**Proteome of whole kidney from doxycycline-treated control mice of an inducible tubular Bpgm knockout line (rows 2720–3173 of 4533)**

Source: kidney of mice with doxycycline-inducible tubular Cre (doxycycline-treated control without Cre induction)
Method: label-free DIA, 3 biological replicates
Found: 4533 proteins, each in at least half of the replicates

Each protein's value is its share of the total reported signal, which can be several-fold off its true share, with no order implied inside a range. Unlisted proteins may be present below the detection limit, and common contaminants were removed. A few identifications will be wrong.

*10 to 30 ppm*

| gene | protein name |
| --- | --- |
| Aamdc | Mth938 domain-containing protein |
| Aars2 | Alanine--tRNA ligase, mitochondrial |
| Abcb1b/Abcb1a | ATP-dependent translocase ABCB1 |
| Abcd1 | ATP-binding cassette sub-family D member 1 |
| Abcf2 | ATP-binding cassette sub-family F member 2 |
| Abcf3 | ATP-binding cassette sub-family F member 3 |
| Abhd3 | Phospholipase ABHD3 |
| Acmsd | 2-amino-3-carboxymuconate-6-semialdehyde decarboxylase |
| Acp2 | Lysosomal acid phosphatase |
| Acp5 | Tartrate-resistant acid phosphatase type 5 |
| Acsl4 | Long-chain-fatty-acid--CoA ligase 4 |
| Ada | Adenosine deaminase |
| Adck1 | AarF domain-containing protein kinase 1 |
| Ado | 2-aminoethanethiol dioxygenase |
| Adpgk | ADP-dependent glucokinase |
| Adss1 | Adenylosuccinate synthetase isozyme 1 |
| Afdn | Afadin |
| Alcam | CD166 antigen |
| Aldh1a7 | Aldehyde dehydrogenase, cytosolic 1 |
| Alkbh5 | RNA demethylase ALKBH5 |
| Amfr | E3 ubiquitin-protein ligase AMFR |
| Anxa13 | Annexin A13 |
| Ap3m2/Ap3m1 | AP-3 complex subunit mu-2 |
| Appl2 | DCC-interacting protein 13-beta |
| Aqr | RNA helicase aquarius |
| Araf | Serine/threonine-protein kinase A-Raf |
| Arfgef1 | Brefeldin A-inhibited guanine nucleotide-exchange protein 1 |
| Arfgef2 | Brefeldin A-inhibited guanine nucleotide-exchange protein 2 |
| Arglu1 | Arginine and glutamate-rich protein 1 |
| Arhgdib | Rho GDP-dissociation inhibitor 2 |
| Arhgef28 | Rho guanine nucleotide exchange factor 28 |
| Arl6 | ADP-ribosylation factor-like protein 6 |
| Arpin | Arpin |
| Arrb1 | Beta-arrestin-1 |
| Asrgl1 | Isoaspartyl peptidase/L-asparaginase |
| Ate1 | Arginyl-tRNA--protein transferase 1 |
| Atg16l1 | Autophagy-related protein 16-1 |
| Atg7 | Ubiquitin-like modifier-activating enzyme ATG7 |
| Atl2 | Atlastin-2 |
| Atp2a3 | Sarcoplasmic/endoplasmic reticulum calcium ATPase 3 |
| Atpaf2 | ATP synthase mitochondrial F1 complex assembly factor 2 |
| Atxn10 | Ataxin-10 |
| Atxn2 | Ataxin-2 |
| Avl9 | Late secretory pathway protein AVL9 homolog |
| Babam2 | BRISC and BRCA1-A complex member 2 |
| Bcl2l13 | Bcl-2-like protein 13 |
| Birc6 | Dual E2 ubiquitin-conjugating enzyme/E3 ubiquitin-protein ligase BIRC6 |
| Bola1 | BolA-like protein 1 |
| Brcc3 | Lys-63-specific deubiquitinase BRCC36 |
| C8g | Complement component C8 gamma chain |
| C9 | Complement component C9 |
| Cacybp | Calcyclin-binding protein |
| Casp6 | Caspase-6 |
| Casp8 | Caspase-8 |
| Cbx5 | Chromobox protein homolog 5 |
| Ccdc22 | Coiled-coil domain-containing protein 22 |
| Ccdc51 | Mitochondrial potassium channel |
| Ccdc6 | Coiled-coil domain-containing protein 6 |
| Ccdc9 | Coiled-coil domain-containing protein 9 |
| Ccny | Cyclin-Y |
| Cdh2 | Cadherin-2 |
| Cdk18 | Cyclin-dependent kinase 18 |
| Cdk5 | Cyclin-dependent kinase 5 |
| Cert1 | Ceramide transfer protein |
| Ces1e | Carboxylesterase 1E |
| Chac2 | Putative glutathione-specific gamma-glutamylcyclotransferase 2 |
| Chchd2 | Coiled-coil-helix-coiled-coil-helix domain-containing protein 2 |
| Chkb | Choline/ethanolamine kinase |
| Chmp1a | Charged multivesicular body protein 1a |
| Chmp3 | Charged multivesicular body protein 3 |
| Chmp6 | Charged multivesicular body protein 6 |
| Chuk | Inhibitor of nuclear factor kappa-B kinase subunit alpha |
| Cibar2 | CBY1-interacting BAR domain-containing protein 2 |
| Ckap5 | Cytoskeleton-associated protein 5 |
| Clcnka | Chloride channel protein ClC-Ka |
| Clrn3 | Clarin-3 |
| Cmtm4 | CKLF-like MARVEL transmembrane domain-containing protein 4 |
| Cmtr1 | Cap-specific mRNA (nucleoside-2'-O-)-methyltransferase 1 |
| Cnn2 | Calponin-2 |
| Cnpy2 | Protein canopy homolog 2 |
| Col12a1 | Collagen alpha-1(XII) chain |
| Col4a3 | Collagen alpha-3(IV) chain |
| Commd2 | COMM domain-containing protein 2 |
| Cops8 | COP9 signalosome complex subunit 8 |
| Coq10b | Coenzyme Q-binding protein COQ10 homolog B, mitochondrial |
| Coro2b | Coronin-2B |
| Cpsf1 | Cleavage and polyadenylation specificity factor subunit 1 |
| Cpsf2 | Cleavage and polyadenylation specificity factor subunit 2 |
| Csnk1g1 | Casein kinase I isoform gamma-1 |
| Ctnnbl1 | Beta-catenin-like protein 1 |
| Cul4b | Cullin-4B |
| Cwh43 | PGAP2-interacting protein |
| Cyba | Cytochrome b-245 light chain |
| Cygb | Cytoglobin |
| Czib | CXXC motif containing zinc binding protein |
| D2hgdh | D-2-hydroxyglutarate dehydrogenase, mitochondrial |
| Dars2 | Aspartate--tRNA ligase, mitochondrial |
| Dbn1 | Drebrin |
| Dcaf8 | DDB1- and CUL4-associated factor 8 |
| Dennd10 | DENN domain-containing protein 10 |
| Dennd1a | DENN domain-containing protein 1A |
| Denr | Density-regulated protein |
| Deptor | DEP domain-containing mTOR-interacting protein |
| Diaph1 | Protein diaphanous homolog 1 |
| Dnaaf5 | Dynein axonemal assembly factor 5 |
| Dock8 | Dedicator of cytokinesis protein 8 |
| Dpys | Dihydropyrimidinase |
| Dtd1 | D-aminoacyl-tRNA deacylase 1 |
| Dtnb | Dystrobrevin beta |
| Dtymk | Thymidylate kinase |
| Dusp3 | Dual specificity protein phosphatase 3 |
| Dysf | Dysferlin |
| Edc4 | Enhancer of mRNA-decapping protein 4 |
| Efhd1 | EF-hand domain-containing protein D1 |
| Eif2b4 | Translation initiation factor eIF2B subunit delta |
| Eif2b5 | Translation initiation factor eIF2B subunit epsilon |
| Eif3m | Eukaryotic translation initiation factor 3 subunit M |
| Enah | Protein enabled homolog |
| Endod1 | Endonuclease domain-containing 1 protein |
| Enoph1 | Enolase-phosphatase E1 |
| Enpp4 | Bis(5'-adenosyl)-triphosphatase enpp4 |
| Epb41l2 | Band 4.1-like protein 2 |
| Epb42 | Protein 4.2 |
| Eral1 | GTPase Era, mitochondrial |
| Erbin | Erbin |
| Erh | Enhancer of rudimentary homolog |
| Ermp1 | Endoplasmic reticulum metallopeptidase 1 |
| Esam | Endothelial cell-selective adhesion molecule |
| Esrp2 | Epithelial splicing regulatory protein 2 |
| Esyt2 | Extended synaptotagmin-2 |
| Exoc1 | Exocyst complex component 1 |
| Exoc5 | Exocyst complex component 5 |
| Exoc8 | Exocyst complex component 8 |
| Fadd | FAS-associated death domain protein |
| Fads1 | Acyl-CoA (8-3)-desaturase |
| Faf1 | FAS-associated factor 1 |
| Fam114a2 | Protein FAM114A2 |
| Fam120c | Constitutive coactivator of PPAR-gamma-like protein 2 |
| Fam20b | Glycosaminoglycan xylosylkinase |
| Fam3c | Protein FAM3C |
| Fars2 | Phenylalanine--tRNA ligase, mitochondrial |
| Fastkd2 | FAST kinase domain-containing protein 2, mitochondrial |
| Fbln1 | Fibulin-1 |
| Fcgr2 | Low affinity immunoglobulin gamma Fc region receptor II |
| Fcho2 | F-BAR domain only protein 2 |
| Fermt3 | Fermitin family homolog 3 |
| Fkbp9 | Peptidyl-prolyl cis-trans isomerase FKBP9 |
| Frmd8 | FERM domain-containing protein 8 |
| Fxr1 | RNA-binding protein FXR1 |
| G3bp2 | Ras GTPase-activating protein-binding protein 2 |
| Gabarapl1 | Gamma-aminobutyric acid receptor-associated protein-like 1 |
| Gadd45gip1 | Large ribosomal subunit protein mL64 |
| Galnt2 | Polypeptide N-acetylgalactosaminyltransferase 2 |
| Galnt3 | Polypeptide N-acetylgalactosaminyltransferase 3 |
| Galt | Galactose-1-phosphate uridylyltransferase |
| Gamt | Guanidinoacetate N-methyltransferase |
| Ganc | Neutral alpha-glucosidase C |
| Gar1 | H/ACA ribonucleoprotein complex subunit 1 |
| Gbp2 | Guanylate-binding protein 2 |
| Gde1 | Glycerophosphodiester phosphodiesterase 1 |
| Gga1 | ADP-ribosylation factor-binding protein GGA1 |
| Git1 | ARF GTPase-activating protein GIT1 |
| Glrx5 | Glutaredoxin-related protein 5, mitochondrial |
| Gna14 | Guanine nucleotide-binding protein subunit alpha-14 |
| Gnl1 | Guanine nucleotide-binding protein-like 1 |
| Gnpnat1 | Glucosamine 6-phosphate N-acetyltransferase |
| Gpaa1 | GPI-anchor transamidase component GPAA1 |
| Gpr107 | Protein GPR107 |
| Gprc5c | G-protein coupled receptor family C group 5 member C |
| Gramd1b | Protein Aster-B |
| Grtp1 | Growth hormone-regulated TBC protein 1 |
| Gsk3b | Glycogen synthase kinase-3 beta |
| Gstm6/Gstm2/Gstm3 | Glutathione S-transferase Mu 6 |
| Gtf3c4 | General transcription factor 3C polypeptide 4 |
| Gtpbp1 | GTP-binding protein 1 |
| Gucy1a1 | Guanylate cyclase soluble subunit alpha-1 |
| Gucy1b1 | Guanylate cyclase soluble subunit beta-1 |
| Guf1 | Translation factor Guf1, mitochondrial |
| Guk1 | Guanylate kinase |
| H1-1 | Histone H1.1 |
| Habp4 | Intracellular hyaluronan-binding protein 4 |
| Hars2 | Histidine--tRNA ligase, mitochondrial |
| Hax1 | HCLS1-associated protein X-1 |
| Hccs | Holocytochrome c-type synthase |
| Hdac1 | Histone deacetylase 1 |
| Hexa | Beta-hexosaminidase subunit alpha |
| Hgsnat | Heparan-alpha-glucosaminide N-acetyltransferase |
| Hkdc1 | Hexokinase HKDC1 |
| Hmbs | Porphobilinogen deaminase |
| Hmgn5 | High mobility group nucleosome-binding domain-containing protein 5 |
| Hmox2 | Heme oxygenase 2 |
| Hnf4a | Hepatocyte nuclear factor 4-alpha |
| Hsd3b2 | 3 beta-hydroxysteroid dehydrogenase/Delta 5-->4-isomerase type 2 |
| Huwe1 | E3 ubiquitin-protein ligase HUWE1 |
| Ifih1 | Interferon-induced helicase C domain-containing protein 1 |
| Iigp1 | Interferon-inducible GTPase 1 |
| Ik | Protein Red |
| Inhca | Inhibitor of carbonic anhydrase |
| Inpp5f | Phosphatidylinositide phosphatase SAC2 |
| Itih3 | Inter-alpha-trypsin inhibitor heavy chain H3 |
| Kcnj16 | Inward rectifier potassium channel 16 |
| Kdsr | 3-ketodihydrosphingosine reductase |
| Kif1c/Kif1b | Kinesin-like protein KIF1C |
| Kif21a | Kinesin-like protein KIF21A |
| Lamtor2 | Ragulator complex protein LAMTOR2 |
| Lancl1 | Glutathione S-transferase LANCL1 |
| Lclat1 | Lysocardiolipin acyltransferase 1 |
| Lman2l | VIP36-like protein |
| Lmcd1 | LIM and cysteine-rich domains protein 1 |
| Lmf2 | Lipase maturation factor 2 |
| Lrrc40 | Leucine-rich repeat-containing protein 40 |
| Lrrk2 | Leucine-rich repeat serine/threonine-protein kinase 2 |
| Lsm12 | Protein LSM12 |
| Lsm3 | U6 snRNA-associated Sm-like protein LSm3 |
| Lztfl1 | Leucine zipper transcription factor-like protein 1 |
| Map1s | Microtubule-associated protein 1S |
| Map2k2 | Dual specificity mitogen-activated protein kinase kinase 2 |
| Mark2 | Serine/threonine-protein kinase MARK2 |
| Me2 | NAD-dependent malic enzyme, mitochondrial |
| Mfn1 | Mitofusin-1 |
| Mfsd1 | Lysosomal dipeptide transporter MFSD1 |
| Mia3 | Transport and Golgi organization protein 1 homolog |
| Mob1b/Mob1a | MOB kinase activator 1B |
| Mocs2 | Molybdopterin synthase catalytic subunit |
| Mon2 | Protein MON2 homolog |
| Mrpl12 | Large ribosomal subunit protein bL12m |
| Mrpl20 | Large ribosomal subunit protein bL20m |
| Mrpl27 | Large ribosomal subunit protein bL27m |
| Mrpl28 | Large ribosomal subunit protein bL28m |
| Mrpl34 | Large ribosomal subunit protein bL34m |
| Mrpl41 | Large ribosomal subunit protein mL41 |
| Mrpl43 | Large ribosomal subunit protein mL43 |
| Mrpl50 | Large ribosomal subunit protein mL50 |
| Mrpl53 | Large ribosomal subunit protein mL53 |
| Mrps16 | Small ribosomal subunit protein bS16m |
| Mrps26 | Small ribosomal subunit protein mS26 |
| Mrps31 | Small ribosomal subunit protein mS31 |
| Mrps6 | Small ribosomal subunit protein bS6m |
| Msrb2 | Methionine-R-sulfoxide reductase B2, mitochondrial |
| Mtfr1l | Mitochondrial fission regulator 1-like |
| Mtg1 | Mitochondrial ribosome-associated GTPase 1 |
| Mtif2 | Translation initiation factor IF-2, mitochondrial |
| Mtm1 | Myotubularin |
| Mtmr2 | Phosphatidylinositol-3,5-bisphosphate 3-phosphatase MTMR2 |
| Mtpap | Poly(A) RNA polymerase, mitochondrial |
| Mtrex | Exosome RNA helicase MTR4 |
| Myl1/Myl3 | Myosin light chain 1/3, skeletal muscle isoform |
| Naa25 | N-alpha-acetyltransferase 25, NatB auxiliary subunit |
| Nadsyn1 | Glutamine-dependent NAD(+) synthetase |
| Nars2 | Asparaginyl-tRNA synthetase |
| Nat8f5 | Probable N-acetyltransferase family 8 member 5 |
| Ncoa5 | Nuclear receptor coactivator 5 |
| Ndrg2 | Protein NDRG2 |
| Ndufaf3 | NADH dehydrogenase [ubiquinone] 1 alpha subcomplex assembly factor 3 |
| Ndufaf7 | Protein arginine methyltransferase NDUFAF7, mitochondrial |
| Ntn4 | Netrin-4 |
| Nucb1 | Nucleobindin-1 |
| Nudt16 | U8 snoRNA-decapping enzyme |
| Nudt8 | Mitochondrial coenzyme A diphosphatase NUDT8 |
| Numa1 | Nuclear mitotic apparatus protein 1 |
| Numb | Protein numb homolog |
| Nup155 | Nuclear pore complex protein Nup155 |
| Nxf1 | Nuclear RNA export factor 1 |
| Oard1 | ADP-ribose glycohydrolase OARD1 |
| Osgep | tRNA N6-adenosine threonylcarbamoyltransferase |
| Pacc1 | Proton-activated chloride channel |
| Pak2 | Serine/threonine-protein kinase PAK 2 |
| Pals1 | Protein PALS1 |
| Pam16 | Mitochondrial import inner membrane translocase subunit TIM16 |
| Pard6b | Partitioning defective 6 homolog beta |
| Pars2 | Probable proline--tRNA ligase, mitochondrial |
| Pcna | Proliferating cell nuclear antigen |
| Pcyt1a | Choline-phosphate cytidylyltransferase A |
| Pecam1 | Platelet endothelial cell adhesion molecule |
| Pex7 | Peroxisomal targeting signal 2 receptor |
| Pfdn5 | Prefoldin subunit 5 |
| Pgs1 | CDP-diacylglycerol--glycerol-3-phosphate 3-phosphatidyltransferase, mitochondrial |
| Pik3c2a | Phosphatidylinositol 4-phosphate 3-kinase C2 domain-containing subunit alpha |
| Pin4 | Peptidyl-prolyl cis-trans isomerase NIMA-interacting 4 |
| Pithd1 | PITH domain-containing protein 1 |
| Pitpnc1 | Cytoplasmic phosphatidylinositol transfer protein 1 |
| Plcb1 | 1-phosphatidylinositol 4,5-bisphosphate phosphodiesterase beta-1 |
| Plxdc2 | Plexin domain-containing protein 2 |
| Pnn | Pinin |
| Pnpla8 | Calcium-independent phospholipase A2-gamma |
| Pon1 | Serum paraoxonase/arylesterase 1 |
| Pon3 | Serum paraoxonase/lactonase 3 |
| Ppfibp2/Ppfibp1 | Liprin-beta-2 |
| Ppig | Peptidyl-prolyl cis-trans isomerase G |
| Ppp1r21 | Protein phosphatase 1 regulatory subunit 21 |
| Ppp2r2d | Serine/threonine-protein phosphatase 2A 55 kDa regulatory subunit B delta isoform |
| Ppp2r5a | Serine/threonine-protein phosphatase 2A 56 kDa regulatory subunit alpha isoform |
| Ppp2r5c | Serine/threonine-protein phosphatase 2A 56 kDa regulatory subunit gamma isoform |
| Ppp2r5e | Serine/threonine-protein phosphatase 2A 56 kDa regulatory subunit epsilon isoform |
| Ppp4r3a | Serine/threonine-protein phosphatase 4 regulatory subunit 3A |
| Ppp6r3 | Serine/threonine-protein phosphatase 6 regulatory subunit 3 |
| Prkab1 | 5'-AMP-activated protein kinase subunit beta-1 |
| Prkacb | cAMP-dependent protein kinase catalytic subunit beta |
| Prkcd | Protein kinase C delta type |
| Prom2 | Prominin-2 |
| Prrc1 | Protein PRRC1 |
| Prrc2c | Protein PRRC2C |
| Psen1 | Presenilin-1 |
| Psip1 | PC4 and SFRS1-interacting protein |
| Psmd9 | 26S proteasome non-ATPase regulatory subunit 9 |
| Psmf1 | Proteasome inhibitor PI31 subunit |
| Psmg1 | Proteasome assembly chaperone 1 |
| Pth1r | Parathyroid hormone/parathyroid hormone-related peptide receptor |
| Ptk2 | Focal adhesion kinase 1 |
| Ptp4a1 | Protein tyrosine phosphatase type IVA 1 |
| Ptpn13 | Tyrosine-protein phosphatase non-receptor type 13 |
| Ptpra | Receptor-type tyrosine-protein phosphatase alpha |
| Ptprd | Receptor-type tyrosine-protein phosphatase delta |
| Pxn | Paxillin |
| Pycr2 | Pyrroline-5-carboxylate reductase 2 |
| Qrsl1 | Glutamyl-tRNA(Gln) amidotransferase subunit A, mitochondrial |
| Rab11fip3 | Rab11 family-interacting protein 3 |
| Rab24 | Ras-related protein Rab-24 |
| Rab3gap2 | Rab3 GTPase-activating protein non-catalytic subunit |
| Rabgap1l | Rab GTPase-activating protein 1-like |
| Ralgapb | Ral GTPase-activating protein subunit beta |
| Rasip1 | Ras-interacting protein 1 |
| Rbm10 | RNA-binding protein 10 |
| Rbm25 | RNA-binding protein 25 |
| Rcc2 | Protein RCC2 |
| Rela | Transcription factor p65 |
| Retn | Resistin |
| Rexo2 | Oligoribonuclease, mitochondrial |
| Rfk | Riboflavin kinase |
| Rheb | GTP-binding protein Rheb |
| Rigi | Antiviral innate immune response receptor RIG-I |
| Rmc1 | Regulator of MON1-CCZ1 complex |
| Rnase4 | Ribonuclease 4 |
| RO60 | RNA-binding protein Ro60 |
| Rock2 | Rho-associated protein kinase 2 |
| Rogdi | Protein rogdi homolog |
| Rpia | Ribose-5-phosphate isomerase |
| Rpl22l1 | Ribosomal protein eL22-like 1 |
| Rplp2 | Large ribosomal subunit protein P2 |
| Rprd1b | Regulation of nuclear pre-mRNA domain-containing protein 1B |
| Rps6ka1/Rps6ka3 | Ribosomal protein S6 kinase alpha-1 |
| Rps6ka3 | Ribosomal protein S6 kinase alpha-3 |
| Rras2 | Ras-related protein R-Ras2 |
| Rsl1d1 | Ribosomal L1 domain-containing protein 1 |
| Rusf1 | RUS family member 1 |
| Safb2 | Scaffold attachment factor B2 |
| Sap18 | Histone deacetylase complex subunit SAP18 |
| Sat2 | Thialysine N-epsilon-acetyltransferase |
| Sbf1 | Myotubularin-related protein 5 |
| Scamp1 | Secretory carrier-associated membrane protein 1 |
| Sdf2 | Stromal cell-derived factor 2 |
| Septin6 | Septin-6 |
| Serpinf1 | Pigment epithelium-derived factor |
| Sestd1 | SEC14 domain and spectrin repeat-containing protein 1 |
| Sf3a1 | Splicing factor 3A subunit 1 |
| Sf3a2 | Splicing factor 3A subunit 2 |
| Sh3bgrl | Adapter Sh3bgrl |
| Sh3gl2 | Endophilin-A1 |
| Sirt2 | NAD-dependent protein deacetylase sirtuin-2 |
| Slc12a9 | Solute carrier family 12 member 9 |
| Slc17a5 | Sialin |
| Slc22a27 | Solute carrier family 22 member 27 |
| Slc25a23 | Mitochondrial adenyl nucleotide antiporter SLC25A23 |
| Slc25a25 | Mitochondrial adenyl nucleotide antiporter SLC25A25 |
| Slc25a30 | Kidney mitochondrial carrier protein 1 |
| Slc2a9 | Solute carrier family 2, facilitated glucose transporter member 9 |
| Slc30a1 | Proton-coupled zinc antiporter SLC30A1 |
| Slc30a7 | Zinc transporter 7 |
| Slc33a1 | Acetyl-coenzyme A transporter 1 |
| Slc5a3 | Sodium/myo-inositol cotransporter |
| Slc9a1 | Sodium/hydrogen exchanger 1 |
| Slco1a6 | Solute carrier organic anion transporter family member 1A6 |
| Slmap | Sarcolemmal membrane-associated protein |
| Smad2 | Mothers against decapentaplegic homolog 2 |
| Smarca5 | SWI/SNF-related matrix-associated actin-dependent regulator of chromatin subfamily A member 5 |
| Smarcc2 | SWI/SNF complex subunit SMARCC2 |
| Smchd1 | Structural maintenance of chromosomes flexible hinge domain-containing protein 1 |
| Smim24 | Small integral membrane protein 24 |
| Snap47 | Synaptosomal-associated protein 47 |
| Snf8 | Vacuolar-sorting protein SNF8 |
| Snrnp40 | U5 small nuclear ribonucleoprotein 40 kDa protein |
| Snw1 | SNW domain-containing protein 1 |
| Snx7 | Sorting nexin-7 |
| Sorbs3 | Vinexin |
| Sphk2 | Sphingosine kinase 2 |
| Spp2 | Secreted phosphoprotein 24 |
| Spta1 | Spectrin alpha chain, erythrocytic 1 |
| Sptlc1 | Serine palmitoyltransferase 1 |
| Srp14 | Signal recognition particle 14 kDa protein |
| Srprb | Signal recognition particle receptor subunit beta |
| Srsf4 | Serine/arginine-rich splicing factor 4 |
| Srsf5 | Serine/arginine-rich splicing factor 5 |
| Stat3 | Signal transducer and activator of transcription 3 |
| Strbp/Ilf3 | Spermatid perinuclear RNA-binding protein |
| Strn3 | Striatin-3 |
| Stub1 | E3 ubiquitin-protein ligase CHIP |
| Stx5 | Syntaxin-5 |
| Sympk | Symplekin |
| Synpo | Synaptopodin |
| Tapbp | Tapasin |
| Tbc1d17 | TBC1 domain family member 17 |
| Tbc1d9b | TBC1 domain family member 9B |
| Tbck | TBC domain-containing protein kinase-like protein |
| Tbl1x | F-box-like/WD repeat-containing protein TBL1X |
| Tes | Testin |
| Tial1 | Nucleolysin TIAR |
| Timp3 | Metalloproteinase inhibitor 3 |
| Tm7sf3 | Transmembrane 7 superfamily member 3 |
| Tmbim6 | Bax inhibitor 1 |
| Tmem43 | Transmembrane protein 43 |
| Tmem9 | Proton-transporting V-type ATPase complex assembly regulator TMEM9 |
| Tmx3 | Protein disulfide-isomerase TMX3 |
| Tom1l2 | TOM1-like protein 2 |
| Tpp2 | Tripeptidyl-peptidase 2 |
| Tra2a | Transformer-2 protein homolog alpha |
| Trabd | TraB domain-containing protein |
| Trappc12 | Trafficking protein particle complex subunit 12 |
| Triobp | TRIO and F-actin-binding protein |
| Trmu | Mitochondrial tRNA-specific 2-thiouridylase 1 |
| Tsnax | Translin-associated protein X |
| Tysnd1 | Peroxisomal leader peptide-processing protease |
| Uba2 | SUMO-activating enzyme subunit 2 |
| Ubac2 | Ubiquitin-associated domain-containing protein 2 |
| Ublcp1 | Ubiquitin-like domain-containing CTD phosphatase 1 |
| Uchl5 | Ubiquitin carboxyl-terminal hydrolase isozyme L5 |
| Uckl1 | Uridine-cytidine kinase-like 1 |
| Ugt2b17 | UDP-glucuronosyltransferase 2B17 |
| Usp4 | Ubiquitin carboxyl-terminal hydrolase 4 |
| Usp46 | Ubiquitin carboxyl-terminal hydrolase 46 |
| Usp47 | Ubiquitin carboxyl-terminal hydrolase 47 |
| Vac14 | Protein VAC14 homolog |
| Vbp1 | Prefoldin subunit 3 |
| Vipas39 | Spermatogenesis-defective protein 39 homolog |
| Vps13a | Intermembrane lipid transfer protein VPS13A |
| Vps18 | Vacuolar protein sorting-associated protein 18 homolog |
| Vps33a | Vacuolar protein sorting-associated protein 33A |
| Vps35l | VPS35 endosomal protein-sorting factor-like |
| Vps36 | Vacuolar protein-sorting-associated protein 36 |
| Vps45 | Vacuolar protein sorting-associated protein 45 |
| Vrk3 | Serine/threonine-protein kinase VRK3 |
| Vta1 | Vacuolar protein sorting-associated protein VTA1 homolog |
| Washc5 | WASH complex subunit 5 |
| Wbp2 | WW domain-binding protein 2 |
| Wdr11 | WD repeat-containing protein 11 |
| Wdr82 | WD repeat-containing protein 82 |
| Wipi2 | WD repeat domain phosphoinositide-interacting protein 2 |
| Wls | Protein wntless homolog |
| Wwp1 | NEDD4-like E3 ubiquitin-protein ligase WWP1 |
| Xrcc1 | DNA repair protein XRCC1 |
| Xrn2 | 5'-3' exoribonuclease 2 |
| Yif1b | Protein YIF1B |
| Zbtb8os | Protein archease |
| Znf326 | DBIRD complex subunit ZNF326 |
| Znf638 | Zinc finger protein 638 |